# ALT1 Alanine aminotransferase, mitochondrial, Saccharomyces cerevisiae

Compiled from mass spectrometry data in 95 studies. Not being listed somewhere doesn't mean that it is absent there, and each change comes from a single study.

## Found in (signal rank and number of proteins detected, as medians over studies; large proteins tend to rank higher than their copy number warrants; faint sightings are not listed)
* colonies: no. 690 of 2500 (1 study)
* cultured cells: no. 940 of 3000 (79 studies, middle half 750 to 1100)
* meiotic cells: no. 1100 of 2600 (1 study)

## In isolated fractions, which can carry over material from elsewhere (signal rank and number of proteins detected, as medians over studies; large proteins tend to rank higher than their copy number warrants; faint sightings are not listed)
* cultured cells, mitochondria: no. 160 of 2600 (7 studies, 68 to 620)
* cultured cells, 3,000 g pellet: no. 440 of 3900 (1 study)
* cultured cells, 1,000 g pellet: no. 480 of 3900 (1 study)
* cultured cells, nucleus: no. 610 of 3400 (2 studies, 510 to 700)
* cultured cells, vacuoles: no. 500 of 2100 (1 study)
* cultured cells, soluble fraction: no. 610 of 2700 (2 studies, 530 to 690)
* cultured cells, 78,000 g pellet: no. 730 of 2800 (1 study)

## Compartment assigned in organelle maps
* mitochondrion: yeast cells

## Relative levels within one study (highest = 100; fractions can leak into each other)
* fractions of cultured cells: 3,000 g pellet 100, 1,000 g pellet 81, 78,000 g pellet 38, 6,000 g pellet 23, down to 12,000 g pellet 1

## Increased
* Zeocin vs untreated, in wild-type cells [chromatin fraction of alpha-factor G1-arrested Saccharomyces cerevisiae cells]: 1.4× (n=3)
* 37 °C for 60 min vs 25 °C, Hsf1-depleted Msn2/4-deleted cells [Saccharomyces cerevisiae cells]: 1.8× (n=3)
* 42 °C for 30 min vs 25 °C, control strain [Saccharomyces cerevisiae anchor-away strain cells]: 2.1× (n=3)
* 42 °C for 30 min vs 25 °C, Hsf1-depleted Msn2/4-deleted cells [Saccharomyces cerevisiae anchor-away strain cells]: 2.7× (n=3)
* desiccated and rehydrated soluble fraction vs total lysate [clarified lysate of Saccharomyces cerevisiae BY4742 cells from log-phase culture]: 1.5× (n=3)
* ethanol vs glucose as carbon source, wild type [Saccharomyces cerevisiae cells]: 2× (n=4)

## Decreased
* 46 °C for 30 min vs 25 °C [soluble fraction of Saccharomyces cerevisiae cultures]: 3.6× (n=3)
* NatA knockout vs wild type, both grown on glycerol [BY4741 yeast cells]: 1.5× (n=3)
* 12 °C vs 30 °C [Saccharomyces cerevisiae bioethanol strain Ethanol Red grown in anaerobic glucose-limited chemostats]: 3.9× (n=3)
* 10 h vs 0 h in sporulation medium [diploid SK1 budding yeast cells]: 1.7× (n=3)
* atg13 deletion vs wild type, both under nitrogen starvation [Saccharomyces cerevisiae W303-derived yeast cells]: 1.5× (n=3)

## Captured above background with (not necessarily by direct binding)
* intermembrane space APEX vs no APEX, wild type [streptavidin pull-downs of biotinylated proteins from isolated mitochondria of Saccharomyces cerevisiae]: 7.4× (n=4)

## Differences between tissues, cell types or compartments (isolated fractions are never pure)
* Elo3-isolated ER membranes vs whole cell lysate [Saccharomyces cerevisiae cells expressing Elo3 bait grown in SCD complete medium]: 5.4× lower (n=3)
* Rtn1-isolated ER membranes vs whole cell lysate [Saccharomyces cerevisiae cells expressing Rtn1 bait grown in SCD complete medium]: 5.3× lower (n=3)

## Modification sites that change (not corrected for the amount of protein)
* S77 phosphorylation (P52893): rim15 deletion vs wild type, both treated with rapamycin for 1 h [Saccharomyces cerevisiae cells grown in synthetic dextrose complete medium]: 3.1× lower (n=3)
* S77 phosphorylation (P52893): nitrogen starvation vs exponential growth, wild type [Saccharomyces cerevisiae wild-type cells grown in synthetic dextrose complete medium]: 3.3× lower (n=6)
* S79 phosphorylation (P52893): nitrogen starvation vs exponential growth, wild type [Saccharomyces cerevisiae wild-type cells grown in synthetic dextrose complete medium]: 2.7× lower (n=6)